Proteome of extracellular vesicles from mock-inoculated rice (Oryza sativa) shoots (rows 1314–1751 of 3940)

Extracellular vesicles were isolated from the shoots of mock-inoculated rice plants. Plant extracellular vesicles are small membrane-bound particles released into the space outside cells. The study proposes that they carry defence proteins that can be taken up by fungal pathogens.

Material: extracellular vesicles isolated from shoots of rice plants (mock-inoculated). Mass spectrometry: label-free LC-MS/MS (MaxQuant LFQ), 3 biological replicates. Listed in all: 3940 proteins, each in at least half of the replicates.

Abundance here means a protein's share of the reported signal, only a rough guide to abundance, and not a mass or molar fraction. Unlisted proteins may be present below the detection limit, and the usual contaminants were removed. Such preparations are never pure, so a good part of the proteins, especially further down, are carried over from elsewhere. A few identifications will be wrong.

LOC_Os12g10784 (3-deoxy-8-phosphooctulonate synthase): 71 ppm; UXS-5 (UDP-glucuronate decarboxylase): 71 ppm; Os05g0559350 (Os05g0559350 protein): 71 ppm; Os07g0151200 (Os07g0151200 protein): 71 ppm; Os07g0205000 (Cytochrome b-c1 complex subunit 7): 71 ppm; LOC_Os10g31780 (NAD dependent epimerase/dehydratase family protein, expressed): 71 ppm; Os05g0501700 (Os05g0501700 protein): 71 ppm; AGO4A (Protein argonaute 4A): 71 ppm; Os09g0508300 (S-acyltransferase): 71 ppm.
LOC_Os03g48110 (Expressed protein): 70 ppm; LOC_Os03g13800 (NHP2-like protein 1, putative, expressed): 70 ppm; Os07g0507000 (Probable protein phosphatase 2C 62): 70 ppm; Os02g0229000 (40S ribosomal protein S24): 70 ppm; Os02g0690700 (Os02g0690700 protein): 70 ppm; Os07g0510200 (glucan endo-1,3-beta-D-glucosidase): 70 ppm; Os08g0156700 (Os08g0156700 protein): 70 ppm; Os04g0337201 (Os04g0337201 protein): 70 ppm; Os02g0208100 (ADP,ATP carrier protein): 70 ppm.
Os08g0359500 (Uncharacterized protein Os08g0359500): 70 ppm; LOC_Os03g32630 (ABC transporter family protein, expressed): 70 ppm; Os09g0441000 (Os09g0441000 protein): 70 ppm; LOC_Os10g42840 (NADH dehydrogenase [ubiquinone] 1 alpha subcomplex subunit 12): 69 ppm; Os11g0162200 (Cytochrome b-c1 complex subunit 6): 69 ppm; rps11 (Mitochondrial ribosomal protein S11): 69 ppm; LOC_Os10g39430 (Expressed protein): 69 ppm; LOC_Os03g11060 (MFP1 attachment factor 1): 69 ppm; LOC_Os11g48040 (Mitochondrial carrier protein, expressed): 69 ppm.
CPK5 (Calcium-dependent protein kinase 5): 69 ppm; OsRPT6 (26S proteasome regulatory particle triple-A ATPase subunit6): 69 ppm; Os02g0797700 (Transmembrane 9 superfamily member): 68 ppm; Os04g0542900 (Os04g0542900 protein): 68 ppm; Os10g0447900 (Os10g0447900 protein): 68 ppm; MUB4 (Membrane-anchored ubiquitin-fold protein 4): 68 ppm; Os05g0244600 (Os05g0244600 protein): 68 ppm; Os01g0850900 (Os01g0850900 protein): 68 ppm; Os09g0557800 (Transmembrane 9 superfamily member): 68 ppm.
Os08g0130600 (Os08g0130600 protein): 68 ppm; Os10g0415600 (Acylamino-acid-releasing enzyme 1): 68 ppm; Os01g0937100 (Os01g0937100 protein): 68 ppm; Os01g0708100 (Glycylpeptide N-tetradecanoyltransferase): 68 ppm; LOC_Os12g35360 (Os12g0538900 protein): 68 ppm; Os02g0815300 (Os02g0815300 protein): 68 ppm; Os01g0939700 (S-formylglutathione hydrolase): 68 ppm; Os08g0155400 (Os08g0155400 protein): 68 ppm; LOC_Os12g16410 (Isoflavone reductase, putative, expressed): 68 ppm.
SUMO1 (Small ubiquitin-related modifier 1): 67 ppm; CIN1 (Beta-fructofuranosidase, insoluble isoenzyme 1): 67 ppm; Os03g0858100 (Os03g0858100 protein): 67 ppm; Os02g0653800 (Os02g0653800 protein): 67 ppm; Os11g0646300 (Os11g0646300 protein): 67 ppm; TRN1 (Transportin-1): 67 ppm; RPL5 (Large ribosomal subunit protein uL5c): 67 ppm; Os01g0550100 (Ubiquitin carboxyl-terminal hydrolase): 67 ppm; LOC_Os10g35250 (Hydroxyproline-rich glycoprotein family protein, putative, expressed): 67 ppm.
LOC_Os12g21890 (Os12g0407500 protein): 67 ppm; Os07g0691200 (Os07g0691200 protein): 67 ppm; LOC_Os03g13730 (Translocase of chloroplast): 66 ppm; PDX11/PDX12 (Probable pyridoxal 5'-phosphate synthase subunit PDX1.1): 66 ppm; Os03g0743400/Os03g0162200 (Probable histone H2A variant 3): 66 ppm; LOC_Os03g03410 (non-specific serine/threonine protein kinase): 65 ppm; Os03g0406200 (Elongation factor 1-delta 2): 65 ppm; Os04g0175900 (Probable inactive methyltransferase Os04g0175900): 65 ppm; GPA1 (Guanine nucleotide-binding protein alpha-1 subunit): 65 ppm.
LOC_Os10g42100 (Pyruvate kinase): 65 ppm; LOC_Os10g31810 (Expressed protein): 65 ppm; Os07g0142000 (Reticulon-like protein): 65 ppm; Os04g0483500 (Os04g0483500 protein): 65 ppm; Os01g0195400 (Os01g0195400 protein): 65 ppm; Os10g0573800 (Os10g0573800 protein): 65 ppm; ABCG42 (ABC transporter G family member 42): 65 ppm; Os01g0771900 (beta-glucosidase): 65 ppm; Os07g0442900 (CASP-like protein 1D1): 65 ppm.
Os04g0687100 (Soluble inorganic pyrophosphatase): 65 ppm; Os08g0342400 (Os08g0342400 protein): 65 ppm; Os07g0420700 (Os07g0420700 protein): 65 ppm; PBD1 (Proteasome subunit beta type-2): 65 ppm; Os07g0181000 (Pyruvate kinase): 65 ppm; Os09g0556200 (Os09g0556200 protein): 65 ppm; Os06g0119100 (Os06g0119100 protein): 64 ppm; RCS3 (Cysteine synthase): 64 ppm; TUBB2 (Tubulin beta-2 chain): 64 ppm.
LOC_Os12g38120 (Os12g0568900 protein): 64 ppm; Os01g0172600 (peroxidase): 64 ppm; Os01g0974000 (Os01g0974000 protein): 64 ppm; LOC_Os03g04410 (Aconitate hydratase): 64 ppm; OPR11 (Putative 12-oxophytodienoate reductase 11): 64 ppm; Os03g0301700 (Probable protein phosphatase 2C 33): 64 ppm; Os01g0933900 (glutathione transferase): 64 ppm; Os04g0640700 (Os04g0640700 protein): 63 ppm; LOC_Os12g38640 (Expressed protein): 63 ppm.
Os07g0565600 (Os07g0565600 protein): 63 ppm; Os05g0589000 (Os05g0589000 protein): 63 ppm; Os04g0354600 (Fatty acyl-CoA reductase): 63 ppm; Os08g0242700 (ACT domain-containing protein DS12, chloroplastic): 63 ppm; Os06g0675700 (Probable alpha-glucosidase Os06g0675700): 63 ppm; LOC_Os12g41220 (Os12g0605400 protein): 63 ppm; Os12g0183300 (3'(2'),5'-bisphosphate nucleotidase): 63 ppm; Os08g0150800 (tyrosine--tRNA ligase): 63 ppm; Os04g0118400 (Elongation factor): 63 ppm.
Os05g0568900 (Os05g0568900 protein): 63 ppm; Os01g0547000 (Os01g0547000 protein): 63 ppm; Os03g0610650 (Serpin-ZXA): 63 ppm; Os02g0232400 (Citrate synthase): 62 ppm; Os05g0292800 (Os05g0292800 protein): 62 ppm; LOC_Os03g57320 (Expressed protein): 62 ppm; LOC_Os11g03730 (non-reducing end alpha-L-arabinofuranosidase): 62 ppm; Os01g0748900 (Os01g0748900 protein): 62 ppm; LOC_Os11g32260 (Alpha-mannosidase): 62 ppm.
LOC_Os12g38150 (Os12g0569300 protein): 62 ppm; Os01g0227300 (Os01g0227300 protein): 62 ppm; Os01g0928100 (Os01g0928100 protein): 62 ppm; Os07g0535800 (non-specific serine/threonine protein kinase): 62 ppm; CAD1 (Probable cinnamyl alcohol dehydrogenase 1): 62 ppm; Os06g0531900 (Os06g0531900 protein): 62 ppm; Os06g0103500 (Acyl-coenzyme A oxidase): 62 ppm; Os10g0442600 (Os10g0442600 protein): 62 ppm; Os04g0602500 (Pectin acetylesterase): 61 ppm.
LOC_Os12g07450 (Os12g0172500 protein): 61 ppm; HSP81-1 (Heat shock protein 81-1): 61 ppm; Os08g0243900 (Os08g0243900 protein): 61 ppm; Os01g0588000 (Os01g0588000 protein): 61 ppm; Os04g0678200 (Os04g0678200 protein): 61 ppm; Os12g0174700 (Dirigent protein): 61 ppm; PRXIIF (Peroxiredoxin-2F, mitochondrial): 61 ppm; LOC_Os11g36340 (Os11g0571900 protein): 61 ppm; Os04g0244800 (Os04g0244800 protein): 61 ppm.
LOC_Os12g39860 (adenine phosphoribosyltransferase): 61 ppm; Os03g0112400 (Os03g0112400 protein): 61 ppm; Os02g0564200 (Os02g0564200 protein): 61 ppm; Os07g0585000 (Os07g0585000 protein): 60 ppm; LOC_Os03g53310 (Emp24/gp25L/p24 family protein, expressed): 60 ppm; Os02g0176700 (Calcium-transporting ATPase): 60 ppm; CYL1 (Cyclase-like protein 1): 60 ppm; Os03g0738900 (Os03g0738900 protein): 60 ppm; Os10g0465800 (Os10g0465800 protein): 60 ppm.
Os05g0533100 (Os05g0533100 protein): 60 ppm; Os02g0760300 (peptidylprolyl isomerase): 60 ppm; SAM1 (S-adenosylmethionine synthase 1): 60 ppm; Os01g0210500 (Os01g0210500 protein): 60 ppm; Os06g0136000 (Os06g0136000 protein): 60 ppm; LOC_Os03g60100 (Large ribosomal subunit protein bL17c): 60 ppm; LOC_Os11g01620 (Leucine Rich Repeat family protein, expressed): 59 ppm; APY3 (Probable apyrase 3): 59 ppm; TIM13 (Mitochondrial import inner membrane translocase subunit Tim13): 59 ppm.
Os12g0430000 (Os12g0430000 protein): 59 ppm; Os07g0632800 (non-specific serine/threonine protein kinase): 59 ppm; LOC_Os11g08100 (Aspartic proteinase Asp1): 59 ppm; CPR1 (NADPH--cytochrome P450 reductase 1): 59 ppm; P0034C09.1-2 (non-specific serine/threonine protein kinase): 59 ppm; Os10g0416100 (Os10g0416100 protein): 58 ppm; Os02g0806600 (Os02g0806600 protein): 58 ppm; LOC_Os12g06220 (Harpin-induced protein 1 containing protein, expressed): 58 ppm; Os06g0256300 (Os06g0256300 protein): 58 ppm.
LOC_Os12g13390 (Aspartyl aminopeptidase, putative, expressed): 58 ppm; P0617C02.114 (Os07g0105600 protein): 58 ppm; PPOX1 (Protoporphyrinogen oxidase, chloroplastic): 58 ppm; Os09g0422000 (Os09g0422000 protein): 58 ppm; Os01g0702300 (Os01g0702300 protein): 58 ppm; LOC_Os03g28400 (Trafficking protein particle complex subunit): 58 ppm; Os03g0101600 (Probable quinone oxidoreductase): 58 ppm; Os03g0216600 (Probable glucan 1,3-alpha-glucosidase): 58 ppm; UMPS1 (Uridine 5'-monophosphate synthase): 57 ppm.
Os10g0504650 (Nonspecific lipid-transfer protein 2, putative): 57 ppm; Os02g0578400 (Os02g0578400 protein): 57 ppm; Os01g0916200 (Os01g0916200 protein): 57 ppm; Os09g0570300 (Os09g0570300 protein): 57 ppm; Os05g0512600 (Os05g0512600 protein): 57 ppm; Os02g0475300 (Os02g0475300 protein): 57 ppm; EXPA4 (Expansin-A4): 57 ppm; OSJNBa0032E21.12 (Large ribosomal subunit protein uL6c): 57 ppm; C4HL (Trans-cinnamate 4-monooxygenase): 57 ppm.
LOC_Os03g32170 (Os03g0436400 protein): 57 ppm; Os04g0117900 (Os04g0117900 protein): 57 ppm; Os10g0492101 (Os10g0492101 protein): 57 ppm; Os06g0724100 (Os06g0724100 protein): 56 ppm; Os03g0711200 (1-phosphatidylinositol 4-kinase): 56 ppm; Os04g0270100 (Os04g0270100 protein): 56 ppm; Os03g0790900 (Probable aldehyde oxidase 2): 56 ppm; LOC_Os03g58470 (Linker histone H1 and H5 family protein, expressed): 56 ppm; Os02g0281000 (protein-serine/threonine phosphatase): 56 ppm.
UAM3 (UDP-arabinopyranose mutase 3): 56 ppm; Os04g0623800 (Aminomethyltransferase): 56 ppm; ACC1 (Acetyl-CoA carboxylase 1): 56 ppm; Os12g0235700 (non-specific serine/threonine protein kinase): 56 ppm; LOC_Os12g37590 (Prefoldin subunit 3): 56 ppm; Os02g0788400 (Eukaryotic translation initiation factor 3 subunit G): 56 ppm; Os03g0724300 (Os03g0724300 protein): 56 ppm; Os04g0447600 (Os04g0447600 protein): 56 ppm; NTF2 (Nuclear transport factor 2): 56 ppm.
Os06g0644100 (Os06g0644100 protein): 55 ppm; Os06g0549300 (Os06g0549300 protein): 55 ppm; Os06g0590301 (Os06g0590301 protein): 55 ppm; Os08g0464000 (Os08g0464000 protein): 55 ppm; Os07g0608700 (Small nuclear ribonucleoprotein G): 55 ppm; Os09g0266600 (Os09g0266600 protein): 55 ppm; Os01g0197200 (DEAD-box ATP-dependent RNA helicase 20): 55 ppm; Os07g0520400 (Os07g0520400 protein): 54 ppm; VDAC6 (Mitochondrial outer membrane protein porin 6): 54 ppm.
LOC_Os03g48850 (valine--tRNA ligase): 54 ppm; OSJNBa0064D20.9 (OSJNBa0064D20.9 protein): 54 ppm; LOC_Os03g25440 (Expressed protein): 54 ppm; LOC_Os11g13670 (Os11g0240600 protein): 54 ppm; Os08g0562700 (Puromycin-sensitive aminopeptidase): 54 ppm; Os05g0401200 (Os05g0401200 protein): 54 ppm; Os02g0126600 (Os02g0126600 protein): 54 ppm; Os07g0570300 (Os07g0570300 protein): 54 ppm; LOC_Os12g35620 (Expressed protein): 53 ppm.
Os04g0527400 (Os04g0527400 protein): 53 ppm; CFBP1 (Fructose-1,6-bisphosphatase, cytosolic): 53 ppm; Os05g0371600 (non-specific serine/threonine protein kinase): 53 ppm; LOC_Os03g18180 (Os03g0292800 protein): 53 ppm; Os01g0106200 (Protein RER1): 53 ppm; kr1 (Kelch repeat containing protein): 53 ppm; Os01g0695700 (Os01g0695700 protein): 53 ppm; UREG (Urease accessory protein G): 53 ppm; Os01g0195500 (Translation machinery-associated protein 22): 53 ppm.
SAPK7 (Serine/threonine-protein kinase SAPK7): 52 ppm; Os06g0186900 (RuvB-like helicase): 52 ppm; Os01g0235400 (Os01g0235400 protein): 52 ppm; OJ1081_B12.119 (DnaJ protein family-like): 52 ppm; Os04g0566400 (Protein EARLY HEADING DATE 2): 52 ppm; LOC_Os10g26130 (phenylalanine--tRNA ligase): 52 ppm; PSR (Os06g0682900 protein): 52 ppm; CML16 (Probable calcium-binding protein CML16): 52 ppm; Os01g0110800 (Os01g0110800 protein): 52 ppm.
Os05g0415700 (Beta-hexosaminidase): 52 ppm; LOC_Os03g18850 (Os03g0300400 protein): 52 ppm; SODCP (Superoxide dismutase [Cu-Zn], chloroplastic): 52 ppm; Os09g0258600 (Os09g0258600 protein): 52 ppm; Os08g0248900 (Os08g0248900 protein): 52 ppm; Os04g0117100 (Os04g0117100 protein): 52 ppm; Os02g0832800 (Alpha-1,3-mannosyl-glycoprotein 2-beta-N-acetylglucosaminyltransferase): 52 ppm; Os01g0559000 (Os01g0559000 protein): 52 ppm; Os01g0375200 (shikimate dehydrogenase (NADP(+))): 52 ppm.
Os03g0750700 (Os03g0750700 protein): 51 ppm; LOC_Os03g08550 (Leucine-rich repeat transmembrane protein kinase 1, putative, expressed): 51 ppm; LOC_Os03g56800 (Inosine-5'-monophosphate dehydrogenase): 51 ppm; Os01g0899000 (non-specific protein-tyrosine kinase): 51 ppm; Os05g0517200 (alpha,alpha-trehalose-phosphate synthase (UDP-forming)): 51 ppm; UGD1 (UDP-glucose 6-dehydrogenase 1): 51 ppm; Os02g0833900 (Peroxidase): 51 ppm; Os04g0253000 (Os04g0253000 protein): 51 ppm; CBL6 (Calcineurin B-like protein 6): 51 ppm.
LOC_Os03g14590 (39 kDa EF-Hand containing protein, putative, expressed): 51 ppm; Os02g0712000 (Os02g0712000 protein): 51 ppm; MPK6 (Mitogen-activated protein kinase 6): 51 ppm; Os02g0146600 (Eukaryotic initiation factor 4A-3): 51 ppm; Os01g0895600 (Os01g0895600 protein): 50 ppm; ASR5 (Abscisic stress-ripening protein 5): 50 ppm; Os06g0167100 (AP-1 complex subunit gamma): 50 ppm; P0618H09.15 (Os07g0674700 protein): 50 ppm; Os04g0396800 (Carboxypeptidase): 50 ppm.
Os01g0946500 (Os01g0946500 protein): 50 ppm; Os05g0273800 (soluble epoxide hydrolase): 50 ppm; LOC_Os11g05860 (Harpin-induced protein 1 containing protein, expressed): 50 ppm; P5CS1 (Delta-1-pyrroline-5-carboxylate synthase 1): 50 ppm; LOC_Os03g21230 (non-specific serine/threonine protein kinase): 49 ppm; MTK1/MTK2 (Methylthioribose kinase 1): 49 ppm; LOC_Os03g15870 (Large ribosomal subunit protein uL4c): 49 ppm; SPL15 (Squamosa promoter-binding-like protein 15): 49 ppm; Os11g0116550 (Os11g0116550 protein): 49 ppm.
LOC_Os03g60370 (Multiple inositol polyphosphate phosphatase 1): 49 ppm; Os05g0482700 (phosphoglycerate mutase (2,3-diphosphoglycerate-independent)): 49 ppm; BAK1 (LRR receptor kinase BAK1): 49 ppm; MKK1 (Mitogen-activated protein kinase kinase 1): 49 ppm; ABCG36 (ABC transporter G family member 36): 49 ppm; CPK15 (Calcium-dependent protein kinase 15): 49 ppm; LOC_Os03g21950 (fumarate hydratase): 49 ppm; LOC_Os03g49710 (30S ribosomal protein S13, putative, expressed): 48 ppm; G6PGH2 (6-phosphogluconate dehydrogenase, decarboxylating 2, chloroplastic): 48 ppm.
Os02g0288200 (Os02g0288200 protein): 48 ppm; Os02g0131400 (Os02g0131400 protein): 48 ppm, found in 2 of 3; ARD2 (Acireductone dioxygenase 2): 48 ppm; Os05g0496500 (Latex-abundant protein-like protein): 48 ppm; Os08g0326600 (GMP synthase [glutamine-hydrolyzing]): 48 ppm; SLY1 (SEC1 family transport protein SLY1): 48 ppm; CDKC-2/CDKA-2/CDKA-1/… (Cyclin-dependent kinase C-2): 48 ppm; Os03g0721200 (Os03g0721200 protein): 48 ppm; Os05g0150800 (Os05g0150800 protein): 48 ppm.
LOC_Os03g27320 (Os03g0390700 protein): 48 ppm; Os01g0694900 (Os01g0694900 protein): 48 ppm; P0560B06.11 ([RNA-polymerase]-subunit kinase): 48 ppm; LOC_Os03g02270 (Expressed protein): 48 ppm; SPPL4 (Signal peptide peptidase-like 4): 48 ppm; Os05g0582800 (Carboxypeptidase): 48 ppm; rps4 (Small ribosomal subunit protein uS4c): 48 ppm; SDH6 (Succinate dehydrogenase subunit 6, mitochondrial): 48 ppm; EXPB3 (Expansin-B3): 48 ppm.
Os07g0586200 (Os07g0586200 protein): 48 ppm; ABCG44 (ABC transporter G family member 44): 48 ppm; LOC_Os03g12020 (50S ribosomal protein L15, chloroplast, putative, expressed): 47 ppm; Os09g0470900 (Os09g0470900 protein): 47 ppm; UGT88C3 (Malvidin galactosylase UGT88C3): 47 ppm; Os02g0202500 (Os02g0202500 protein): 47 ppm; Os02g0731600 (Os02g0731600 protein): 47 ppm; Os01g0571166 (Os01g0571166 protein): 47 ppm; Os05g0480400 (Os05g0480400 protein): 47 ppm.
Os09g0115600 (Os09g0115600 protein): 47 ppm; Os01g0954900 (Os01g0954900 protein): 47 ppm; Os01g0300600 (Os01g0300600 protein): 47 ppm; Os02g0234800 (Os02g0234800 protein): 47 ppm; Os02g0785800 (Os02g0785800 protein): 47 ppm; LOC_Os03g08360 (3-ketoacyl-CoA synthase): 47 ppm; Os05g0592500 (Os05g0592500 protein): 47 ppm; Os05g0558900 (phenylalanine--tRNA ligase): 47 ppm; Os03g0328000 (Os03g0328000 protein): 47 ppm.
Os06g0211300 (Os06g0211300 protein): 46 ppm; Os02g0504500 (Os02g0504500 protein): 46 ppm; LOC_Os03g14450 (phosphopyruvate hydratase): 46 ppm; Os02g0664100 (Os02g0664100 protein): 46 ppm; Os08g0517200 (P-type Ca(2+) transporter): 46 ppm; SPDSYN1 (Spermidine synthase 1): 46 ppm; Os01g0106300 (Os01g0106300 protein): 46 ppm; LOC_Os03g14630 (Os03g0250400 protein): 46 ppm; Os06g0688200 (Os06g0688200 protein): 46 ppm.
LOC_Os03g63140 (Nitrate-induced NOI protein, expressed): 46 ppm; Os01g0575500 (Os01g0575500 protein): 46 ppm; Os02g0173800 (ALA-interacting subunit): 46 ppm; Os01g0585300 (Os01g0585300 protein): 45 ppm; Os01g0518500 (Alpha-galactosidase): 45 ppm, found in 2 of 3; NANMT1 (Nicotinate N-methyltransferase 1): 45 ppm; Os04g0435700 (Os04g0435700 protein): 45 ppm; Os12g0624100 (Os12g0624100 protein): 45 ppm; Os07g0176900 (ribose-5-phosphate isomerase): 45 ppm.
Os03g0297800 (Os03g0297800 protein): 45 ppm; Os10g0412050 (Os10g0412050 protein): 45 ppm; Os07g0406300 (Glucose-6-phosphate 1-dehydrogenase): 45 ppm; BSL1 (Serine/threonine-protein phosphatase BSL1 homolog): 45 ppm; Os04g0620066 (Os04g0620066 protein): 45 ppm; Os08g0541400 (peptidylprolyl isomerase): 45 ppm; Smt1-1 (Cycloartenol-C-24-methyltransferase 1): 45 ppm; rps9 (Small ribosomal subunit protein uS9c): 45 ppm; Os02g0751600 (peptidylprolyl isomerase): 44 ppm.
Os02g0596000 (Os02g0596000 protein): 44 ppm; Os08g0323000 (Signal recognition particle subunit SRP68): 44 ppm; Os01g0270100 (Cysteine proteinase inhibitor 12): 44 ppm; LOC_Os03g20860 (Expressed protein): 44 ppm; COA1 (tricin synthase): 44 ppm; CBP (Calcium-binding protein CBP): 44 ppm; LOC_Os11g01170 (Os11g0102600 protein): 44 ppm; Os02g0756800 (Os02g0756800 protein): 44 ppm; Os04g0507500 (Os04g0507500 protein): 44 ppm.
Os09g0513000 (Os09g0513000 protein): 44 ppm; Os08g0231400 (Germin-like protein 8-12): 44 ppm; Os06g0656300 (CASP-like protein 2C1): 44 ppm; Os06g0306300 (Peroxidase): 44 ppm; Os01g0839700 (E2 ubiquitin-conjugating enzyme): 44 ppm; MSBP2 (Membrane steroid-binding protein 2): 44 ppm; AGO1A (Protein argonaute 1A): 44 ppm; CLPC2 (Chaperone protein ClpC2, chloroplastic): 44 ppm; Os08g0327400 (Enoyl-[acyl-carrier-protein] reductase [NADH] 1, chloroplastic): 44 ppm.
Os06g0130800 (Os06g0130800 protein): 44 ppm; LOC_Os03g26460 (Co-chaperone protein p23): 44 ppm; Os06g0557100 (non-specific serine/threonine protein kinase): 43 ppm; Os04g0611200 (Os04g0611200 protein): 43 ppm; Os09g0347700 (Os09g0347700 protein): 43 ppm; LOC_Os10g07210 (Hsp20/alpha crystallin family protein, expressed): 43 ppm; Os09g0501850 (peptidylprolyl isomerase): 43 ppm; Os04g0688500 (Peroxidase): 43 ppm; Os08g0300200 (Os08g0300200 protein): 43 ppm.
Os10g0575200 (Os10g0575200 protein): 43 ppm; Os02g0762100 (4-hydroxy-4-methyl-2-oxoglutarate aldolase): 43 ppm; Os01g0185200 (glutamine--tRNA ligase): 43 ppm; Os08g0178700 (Diacylglycerol kinase): 43 ppm; prx88 (Peroxidase): 43 ppm; Os02g0252100 (Os02g0252100 protein): 43 ppm; Os07g0650600 (Os07g0650600 protein): 42 ppm; ACA10 (Calcium-transporting ATPase 10, plasma membrane-type): 42 ppm; OSJNBa0042L16.6 (OSJNBa0042L16.6 protein): 42 ppm.
LOC_Os10g39010 (Os10g0534500 protein): 42 ppm; HIRL2 (Hypersensitive-induced response protein-like protein 2): 42 ppm; Os12g0169000 (Os12g0169000 protein): 42 ppm; CIN2 (Beta-fructofuranosidase, insoluble isoenzyme 2): 42 ppm; LOC_Os10g33040 (non-specific serine/threonine protein kinase): 42 ppm; Os04g0533000/Os02g0641800 (DEAD-box ATP-dependent RNA helicase 6): 42 ppm; SPL (Sphingosine-1-phosphate lyase): 42 ppm; Os01g0150000 (Os01g0150000 protein): 42 ppm; Os01g0971500 (Os01g0971500 protein): 42 ppm.
Os01g0168100 (Os01g0168100 protein): 42 ppm; Os05g0507300 (Os05g0507300 protein): 42 ppm; Os05g0432700 (Os05g0432700 protein): 42 ppm; Os06g0652400 (Probable GDP-L-fucose synthase 1): 42 ppm; Os03g0686300 (Os03g0686300 protein): 42 ppm; Os08g0250200 (ATP synthase subunit epsilon, mitochondrial): 42 ppm; CESA1 (Probable cellulose synthase A catalytic subunit 1 [UDP-forming]): 41 ppm; Os08g0244500 (Os08g0244500 protein): 41 ppm; Os08g0465800 (Glutamate decarboxylase): 41 ppm.
LOC_Os12g06100 (Os12g0157200 protein): 41 ppm; SBP (Os01g0916400 protein): 41 ppm; GLO3 (Glycolate oxidase 3): 41 ppm; OST1B (Dolichyl-diphosphooligosaccharide--protein glycosyltransferase subunit 1B): 41 ppm; COX5C (Cytochrome c oxidase subunit 5C): 41 ppm; LOC_Os12g37710 (Os12g0564400 protein): 41 ppm; Os08g0276100 (Os08g0276100 protein): 41 ppm; LOC_Os03g16000 (Os03g0266700 protein): 41 ppm; Os01g0158200 (Carboxypeptidase): 41 ppm.
Os05g0453700 (Os05g0453700 protein): 41 ppm; LOC_Os11g32240 (Obtusifoliol 14-alpha demethylase): 41 ppm; Os07g0195400 (Phosphoacetylglucosamine mutase): 41 ppm; P0686E09.32-2 (Os01g0617900 protein): 41 ppm; Os03g0115000 (Os03g0115000 protein): 41 ppm; LOC_Os03g55830 (Os03g0767600 protein): 41 ppm; SDH5 (Succinate dehydrogenase subunit 5, mitochondrial): 41 ppm; Os09g0568900 (Os09g0568900 protein): 40 ppm; LOC_Os12g08830 (Os12g0190200 protein): 40 ppm.
LOC_Os03g64020 (Expressed protein): 40 ppm; Os05g0592600 (Eukaryotic translation initiation factor 5B): 40 ppm; CESA2 (Probable cellulose synthase A catalytic subunit 2 [UDP-forming]): 40 ppm; Os03g0246800 (Os03g0246800 protein): 40 ppm; Os01g0835500 (Os01g0835500 protein): 40 ppm; Os06g0601100 (Os06g0601100 protein): 40 ppm; MSRA2-1 (Peptide methionine sulfoxide reductase A2-1): 40 ppm; Os01g0130400 (Os01g0130400 protein): 40 ppm; Os07g0677900 (Os07g0677900 protein): 40 ppm.
Os05g0567800 (Os05g0567800 protein): 40 ppm; Os12g0177900 (Os12g0177900 protein): 40 ppm; Os02g0743500 (non-specific serine/threonine protein kinase): 40 ppm; Os07g0207400 (Small ribosomal subunit protein uS5): 40 ppm; CHMP1 (ESCRT-related protein CHMP1): 40 ppm; PBC1 (Proteasome subunit beta type-3): 40 ppm; Os02g0608400 (Mitochondrial proton/calcium exchanger protein): 40 ppm; Os08g0555200 (Transmembrane 9 superfamily member): 40 ppm; Os02g0760500 (Os02g0760500 protein): 40 ppm.
OSJNBb0093M23.7 (non-specific serine/threonine protein kinase): 40 ppm; Os06g0115500 (60S ribosomal protein L13): 40 ppm; LOC_Os11g05050 (Os11g0147800 protein): 40 ppm; DCD1 (D-cysteine desulfhydrase 1, mitochondrial): 40 ppm; Os01g0805300 (Os01g0805300 protein): 40 ppm; Os08g0532900 (Os08g0532900 protein): 39 ppm; LOC_Os12g36180 (Expressed protein): 39 ppm; Os05g0564400 (Os05g0564400 protein): 39 ppm; Os05g0579000 (Os05g0579000 protein): 39 ppm.
LOC_Os03g21460 (hydroxyacylglutathione hydrolase): 39 ppm; LOC_Os10g33290 (Os10g0471400 protein): 39 ppm; Os02g0822600 (Large ribosomal subunit protein bL9c): 39 ppm; Os02g0126700 (Small nuclear ribonucleoprotein E): 39 ppm; LOC_Os03g61990 (Os03g0836200 protein): 39 ppm; Os04g0662800 (Os04g0662800 protein): 39 ppm.